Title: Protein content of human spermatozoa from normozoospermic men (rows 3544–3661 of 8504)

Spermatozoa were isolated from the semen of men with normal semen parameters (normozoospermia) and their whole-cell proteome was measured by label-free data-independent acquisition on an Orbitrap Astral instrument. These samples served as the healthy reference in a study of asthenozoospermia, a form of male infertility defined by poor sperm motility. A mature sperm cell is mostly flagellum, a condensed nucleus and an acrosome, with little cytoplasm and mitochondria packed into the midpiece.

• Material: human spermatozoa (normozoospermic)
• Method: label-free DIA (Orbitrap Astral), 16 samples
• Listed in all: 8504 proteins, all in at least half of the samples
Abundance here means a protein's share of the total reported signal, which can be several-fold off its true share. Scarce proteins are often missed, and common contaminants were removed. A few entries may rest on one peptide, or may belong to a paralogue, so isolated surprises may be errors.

{"rank": 3544, "symbol": "GOLGA6L6", "description": "Golgin subfamily A member 6-like protein 6", "share (ppm)": 27, "detected in": "16/16"}
{"rank": 3545, "symbol": "NMNAT3", "description": "Nicotinamide/nicotinic acid mononucleotide adenylyltransferase 3", "share (ppm)": 27, "detected in": "16/16"}
{"rank": 3546, "symbol": "UBQLN1", "description": "Ubiquilin-1", "share (ppm)": 27, "detected in": "16/16"}
{"rank": 3547, "symbol": "WASHC3", "description": "WASH complex subunit 3", "share (ppm)": 27, "detected in": "16/16"}
{"rank": 3548, "symbol": "SLC44A4", "description": "Choline transporter-like protein 4", "share (ppm)": 27, "detected in": "16/16"}
{"rank": 3549, "symbol": "PXDN", "description": "Peroxidasin homolog", "share (ppm)": 27, "detected in": "16/16"}
{"rank": 3550, "symbol": "CNOT9", "description": "CCR4-NOT transcription complex subunit 9", "share (ppm)": 27, "detected in": "16/16"}
{"rank": 3551, "symbol": "FKBP2", "description": "Peptidyl-prolyl cis-trans isomerase FKBP2", "share (ppm)": 27, "detected in": "16/16"}
{"rank": 3552, "symbol": "USP9Y", "description": "Ubiquitin carboxyl-terminal hydrolase 9Y", "share (ppm)": 27, "detected in": "16/16"}
{"rank": 3553, "symbol": "BBS9", "description": "Protein PTHB1", "share (ppm)": 27, "detected in": "16/16"}
{"rank": 3554, "symbol": "DDX17", "description": "Probable ATP-dependent RNA helicase DDX17", "share (ppm)": 27, "detected in": "16/16"}
{"rank": 3555, "symbol": "CASP7", "description": "Caspase-7", "share (ppm)": 27, "detected in": "16/16"}
{"rank": 3556, "symbol": "BET1", "description": "BET1 homolog", "share (ppm)": 27, "detected in": "16/16"}
{"rank": 3557, "symbol": "PIP4P1", "description": "Type 1 phosphatidylinositol 4,5-bisphosphate 4-phosphatase", "share (ppm)": 27, "detected in": "16/16"}
{"rank": 3558, "symbol": "LARP1B", "description": "La-related protein 1B", "share (ppm)": 27, "detected in": "16/16"}
{"rank": 3559, "symbol": "DTX3L", "description": "E3 ubiquitin-protein ligase DTX3L", "share (ppm)": 27, "detected in": "16/16"}
{"rank": 3560, "symbol": "SPRYD4", "description": "SPRY domain-containing protein 4", "share (ppm)": 27, "detected in": "16/16"}
{"rank": 3561, "symbol": "FARP2", "description": "FERM, ARHGEF and pleckstrin domain-containing protein 2", "share (ppm)": 27, "detected in": "15/16"}
{"rank": 3562, "symbol": "LRRC71", "description": "Leucine-rich repeat-containing protein 71", "share (ppm)": 27, "detected in": "16/16"}
{"rank": 3563, "symbol": "CSNK1D", "description": "Casein kinase I isoform delta", "share (ppm)": 27, "detected in": "16/16"}
{"rank": 3564, "symbol": "MEAK7", "description": "MTOR-associated protein MEAK7", "share (ppm)": 27, "detected in": "16/16"}
{"rank": 3565, "symbol": "MPC1", "description": "Mitochondrial pyruvate carrier 1", "share (ppm)": 27, "detected in": "16/16"}
{"rank": 3566, "symbol": "NAA25", "description": "N-alpha-acetyltransferase 25, NatB auxiliary subunit", "share (ppm)": 27, "detected in": "16/16"}
{"rank": 3567, "symbol": "GAMT", "description": "Guanidinoacetate N-methyltransferase", "share (ppm)": 27, "detected in": "16/16"}
{"rank": 3568, "symbol": "UBE2H", "description": "Ubiquitin-conjugating enzyme E2 H", "share (ppm)": 27, "detected in": "16/16"}
{"rank": 3569, "symbol": "STK25", "description": "Serine/threonine-protein kinase 25", "share (ppm)": 27, "detected in": "16/16"}
{"rank": 3570, "symbol": "SPMIP3", "description": "Protein SPMIP3", "share (ppm)": 27, "detected in": "15/16"}
{"rank": 3571, "symbol": "SEC23A", "description": "Protein transport protein Sec23A", "share (ppm)": 27, "detected in": "16/16"}
{"rank": 3572, "symbol": "ACTBL2", "description": "Beta-actin-like protein 2", "share (ppm)": 27, "detected in": "16/16"}
{"rank": 3573, "symbol": "IFT80", "description": "Intraflagellar transport protein 80 homolog", "share (ppm)": 27, "detected in": "16/16"}
{"rank": 3574, "symbol": "DCAF6", "description": "DDB1- and CUL4-associated factor 6", "share (ppm)": 27, "detected in": "16/16"}
{"rank": 3575, "symbol": "ERBIN", "description": "Erbin", "share (ppm)": 26, "detected in": "16/16"}
{"rank": 3576, "symbol": "GUK1", "description": "Guanylate kinase", "share (ppm)": 26, "detected in": "16/16"}
{"rank": 3577, "symbol": "NT5C3B", "description": "7-methylguanosine phosphate-specific 5'-nucleotidase", "share (ppm)": 26, "detected in": "16/16"}
{"rank": 3578, "symbol": "KIFC3", "description": "Kinesin-like protein KIFC3", "share (ppm)": 26, "detected in": "16/16"}
{"rank": 3579, "symbol": "ALPL", "description": "Alkaline phosphatase, tissue-nonspecific isozyme", "share (ppm)": 26, "detected in": "16/16"}
{"rank": 3580, "symbol": "MAPK9", "description": "Mitogen-activated protein kinase 9", "share (ppm)": 26, "detected in": "16/16"}
{"rank": 3581, "symbol": "ISG15", "description": "Ubiquitin-like protein ISG15", "share (ppm)": 26, "detected in": "16/16"}
{"rank": 3582, "symbol": "GLIPR2", "description": "Golgi-associated plant pathogenesis-related protein 1", "share (ppm)": 26, "detected in": "16/16"}
{"rank": 3583, "symbol": "METAP2", "description": "Methionine aminopeptidase 2", "share (ppm)": 26, "detected in": "16/16"}
{"rank": 3584, "symbol": "AGT", "description": "Angiotensinogen", "share (ppm)": 26, "detected in": "16/16"}
{"rank": 3585, "symbol": "MTHFR", "description": "Methylenetetrahydrofolate reductase (NADPH)", "share (ppm)": 26, "detected in": "16/16"}
{"rank": 3586, "symbol": "CLNS1A", "description": "Methylosome subunit pICln", "share (ppm)": 26, "detected in": "16/16"}
{"rank": 3587, "symbol": "PLSCR2", "description": "Phospholipid scramblase 2", "share (ppm)": 26, "detected in": "16/16"}
{"rank": 3588, "symbol": "SMC6", "description": "Structural maintenance of chromosomes protein 6", "share (ppm)": 26, "detected in": "16/16"}
{"rank": 3589, "symbol": "ARHGAP18", "description": "Rho GTPase-activating protein 18", "share (ppm)": 26, "detected in": "16/16"}
{"rank": 3590, "symbol": "SMYD3", "description": "Histone-lysine N-methyltransferase SMYD3", "share (ppm)": 26, "detected in": "16/16"}
{"rank": 3591, "symbol": "DNAJC5B", "description": "DnaJ homolog subfamily C member 5B", "share (ppm)": 26, "detected in": "16/16"}
{"rank": 3592, "symbol": "SIK3", "description": "Serine/threonine-protein kinase SIK3", "share (ppm)": 26, "detected in": "16/16"}
{"rank": 3593, "symbol": "FAM47C", "description": "Putative protein FAM47C", "share (ppm)": 26, "detected in": "16/16"}
{"rank": 3594, "symbol": "UBQLNL", "description": "Ubiquilin-like protein", "share (ppm)": 26, "detected in": "16/16"}
{"rank": 3595, "symbol": "NLRP7", "description": "NACHT, LRR and PYD domains-containing protein 7", "share (ppm)": 26, "detected in": "16/16"}
{"rank": 3596, "symbol": "CNIH1", "description": "Protein cornichon homolog 1", "share (ppm)": 26, "detected in": "16/16"}
{"rank": 3597, "symbol": "TESK2", "description": "Dual specificity testis-specific protein kinase 2", "share (ppm)": 26, "detected in": "16/16"}
{"rank": 3598, "symbol": "TEX46", "description": "Testis-expressed protein 46", "share (ppm)": 26, "detected in": "16/16"}
{"rank": 3599, "symbol": "RBP7", "description": "Retinoid-binding protein 7", "share (ppm)": 26, "detected in": "16/16"}
{"rank": 3600, "symbol": "VPS35L", "description": "VPS35 endosomal protein-sorting factor-like", "share (ppm)": 26, "detected in": "16/16"}
{"rank": 3601, "symbol": "NCL", "description": "Nucleolin", "share (ppm)": 26, "detected in": "16/16"}
{"rank": 3602, "symbol": "UBAC2", "description": "Ubiquitin-associated domain-containing protein 2", "share (ppm)": 26, "detected in": "16/16"}
{"rank": 3603, "symbol": "DCAF1", "description": "DDB1- and CUL4-associated factor 1", "share (ppm)": 26, "detected in": "16/16"}
{"rank": 3604, "symbol": "NPTX2", "description": "Neuronal pentraxin-2", "share (ppm)": 26, "detected in": "16/16"}
{"rank": 3605, "symbol": "GNG10", "description": "Guanine nucleotide-binding protein G(I)/G(S)/G(O) subunit gamma-10", "share (ppm)": 26, "detected in": "16/16"}
{"rank": 3606, "symbol": "AMZ2", "description": "Archaemetzincin-2", "share (ppm)": 26, "detected in": "16/16"}
{"rank": 3607, "symbol": "CLSTN1", "description": "Calsyntenin-1", "share (ppm)": 26, "detected in": "16/16"}
{"rank": 3608, "symbol": "STX2", "description": "Syntaxin-2", "share (ppm)": 26, "detected in": "16/16"}
{"rank": 3609, "symbol": "ATP6V0A2", "description": "V-type proton ATPase 116 kDa subunit a 2", "share (ppm)": 26, "detected in": "16/16"}
{"rank": 3610, "symbol": "TOM1", "description": "Target of Myb1 membrane trafficking protein", "share (ppm)": 26, "detected in": "16/16"}
{"rank": 3611, "symbol": "STAM", "description": "Signal transducing adapter molecule 1", "share (ppm)": 26, "detected in": "16/16"}
{"rank": 3612, "symbol": "B3GAT3", "description": "Galactosylgalactosylxylosylprotein 3-beta-glucuronosyltransferase 3", "share (ppm)": 26, "detected in": "16/16"}
{"rank": 3613, "symbol": "TRIM28", "description": "Transcription intermediary factor 1-beta", "share (ppm)": 26, "detected in": "16/16"}
{"rank": 3614, "symbol": "UBXN4", "description": "UBX domain-containing protein 4", "share (ppm)": 26, "detected in": "16/16"}
{"rank": 3615, "symbol": "POC5", "description": "Centrosomal protein POC5", "share (ppm)": 26, "detected in": "16/16"}
{"rank": 3616, "symbol": "AMY1B/AMY1C/AMY1A", "description": "Alpha-amylase 1B", "share (ppm)": 26, "detected in": "16/16"}
{"rank": 3617, "symbol": "VPS53", "description": "Vacuolar protein sorting-associated protein 53 homolog", "share (ppm)": 26, "detected in": "16/16"}
{"rank": 3618, "symbol": "NPIPB6", "description": "Nuclear pore complex-interacting protein family member B6", "share (ppm)": 26, "detected in": "16/16"}
{"rank": 3619, "symbol": "ITGAX", "description": "Integrin alpha-X", "share (ppm)": 26, "detected in": "16/16"}
{"rank": 3620, "symbol": "RAB22A", "description": "Ras-related protein Rab-22A", "share (ppm)": 26, "detected in": "16/16"}
{"rank": 3621, "symbol": "RNASET2", "description": "Ribonuclease T2", "share (ppm)": 26, "detected in": "16/16"}
{"rank": 3622, "symbol": "SPATA31C1", "description": "Spermatogenesis-associated protein 31C1", "share (ppm)": 26, "detected in": "16/16"}
{"rank": 3623, "symbol": "PRPF8", "description": "Pre-mRNA-processing-splicing factor 8", "share (ppm)": 26, "detected in": "16/16"}
{"rank": 3624, "symbol": "NAA50", "description": "N-alpha-acetyltransferase 50", "share (ppm)": 26, "detected in": "16/16"}
{"rank": 3625, "symbol": "TNFAIP2", "description": "Tumor necrosis factor alpha-induced protein 2", "share (ppm)": 26, "detected in": "16/16"}
{"rank": 3626, "symbol": "RUFY3", "description": "Protein RUFY3", "share (ppm)": 26, "detected in": "16/16"}
{"rank": 3627, "symbol": "PRKAA2", "description": "5'-AMP-activated protein kinase catalytic subunit alpha-2", "share (ppm)": 26, "detected in": "16/16"}
{"rank": 3628, "symbol": "CPPED1", "description": "Serine/threonine-protein phosphatase CPPED1", "share (ppm)": 26, "detected in": "16/16"}
{"rank": 3629, "symbol": "ADAM10", "description": "Disintegrin and metalloproteinase domain-containing protein 10", "share (ppm)": 26, "detected in": "16/16"}
{"rank": 3630, "symbol": "ITPK1", "description": "Inositol-tetrakisphosphate 1-kinase", "share (ppm)": 26, "detected in": "16/16"}
{"rank": 3631, "symbol": "ALDH1L1", "description": "Cytosolic 10-formyltetrahydrofolate dehydrogenase", "share (ppm)": 26, "detected in": "16/16"}
{"rank": 3632, "symbol": "ACY1", "description": "Aminoacylase-1", "share (ppm)": 26, "detected in": "16/16"}
{"rank": 3633, "symbol": "G3BP1", "description": "Ras GTPase-activating protein-binding protein 1", "share (ppm)": 26, "detected in": "16/16"}
{"rank": 3634, "symbol": "PRP4K", "description": "Serine/threonine-protein kinase PRP4 homolog", "share (ppm)": 26, "detected in": "16/16"}
{"rank": 3635, "symbol": "POLR2C", "description": "DNA-directed RNA polymerase II subunit RPB3", "share (ppm)": 26, "detected in": "16/16"}
{"rank": 3636, "symbol": "PRRC1", "description": "Protein PRRC1", "share (ppm)": 26, "detected in": "16/16"}
{"rank": 3637, "symbol": "CCDC168", "description": "Leucine-rich repeat transmembrane protein CCDC168", "share (ppm)": 26, "detected in": "16/16"}
{"rank": 3638, "symbol": "CPB1", "description": "Carboxypeptidase B", "share (ppm)": 26, "detected in": "16/16"}
{"rank": 3639, "symbol": "NDUFA6", "description": "NADH dehydrogenase [ubiquinone] 1 alpha subcomplex subunit 6", "share (ppm)": 25, "detected in": "16/16"}
{"rank": 3640, "symbol": "EPHA5", "description": "Ephrin type-A receptor 5", "share (ppm)": 25, "detected in": "16/16"}
{"rank": 3641, "symbol": "MAP2K6", "description": "Dual specificity mitogen-activated protein kinase kinase 6", "share (ppm)": 25, "detected in": "16/16"}
{"rank": 3642, "symbol": "HLA-DRA", "description": "HLA class II histocompatibility antigen, DR alpha chain", "share (ppm)": 25, "detected in": "16/16"}
{"rank": 3643, "symbol": "VPS33A", "description": "Vacuolar protein sorting-associated protein 33A", "share (ppm)": 25, "detected in": "16/16"}
{"rank": 3644, "symbol": "CEACAM7", "description": "Cell adhesion molecule CEACAM7", "share (ppm)": 25, "detected in": "14/16"}
{"rank": 3645, "symbol": "WDR81", "description": "WD repeat-containing protein 81", "share (ppm)": 25, "detected in": "16/16"}
{"rank": 3646, "symbol": "MAP1LC3A", "description": "Microtubule-associated protein 1 light chain 3 alpha", "share (ppm)": 25, "detected in": "16/16"}
{"rank": 3647, "symbol": "SEC24C", "description": "Protein transport protein Sec24C", "share (ppm)": 25, "detected in": "16/16"}
{"rank": 3648, "symbol": "PHYHIPL", "description": "Phytanoyl-CoA hydroxylase-interacting protein-like", "share (ppm)": 25, "detected in": "16/16"}
{"rank": 3649, "symbol": "LRP1", "description": "Prolow-density lipoprotein receptor-related protein 1", "share (ppm)": 25, "detected in": "16/16"}
{"rank": 3650, "symbol": "CD74", "description": "HLA class II histocompatibility antigen gamma chain", "share (ppm)": 25, "detected in": "16/16"}
{"rank": 3651, "symbol": "HECTD4", "description": "Probable E3 ubiquitin-protein ligase HECTD4", "share (ppm)": 25, "detected in": "16/16"}
{"rank": 3652, "symbol": "CHCHD4", "description": "Mitochondrial intermembrane space import and assembly protein 40", "share (ppm)": 25, "detected in": "16/16"}
{"rank": 3653, "symbol": "LFNG", "description": "Beta-1,3-N-acetylglucosaminyltransferase lunatic fringe", "share (ppm)": 25, "detected in": "16/16"}
{"rank": 3654, "symbol": "EEF1AKMT4", "description": "EEF1A lysine methyltransferase 4", "share (ppm)": 25, "detected in": "16/16"}
{"rank": 3655, "symbol": "APOOL", "description": "MICOS complex subunit MIC27", "share (ppm)": 25, "detected in": "16/16"}
{"rank": 3656, "symbol": "ATM", "description": "Serine-protein kinase ATM", "share (ppm)": 25, "detected in": "16/16"}
{"rank": 3657, "symbol": "TFCP2", "description": "Alpha-globin transcription factor CP2", "share (ppm)": 25, "detected in": "16/16"}
{"rank": 3658, "symbol": "AGK", "description": "Acylglycerol kinase, mitochondrial", "share (ppm)": 25, "detected in": "16/16"}
{"rank": 3659, "symbol": "HR", "description": "Lysine-specific demethylase hairless", "share (ppm)": 25, "detected in": "14/16"}
{"rank": 3660, "symbol": "PDPK1", "description": "3-phosphoinositide-dependent protein kinase 1", "share (ppm)": 25, "detected in": "16/16"}
{"rank": 3661, "symbol": "GAK", "description": "Cyclin-G-associated kinase", "share (ppm)": 25, "detected in": "16/16"}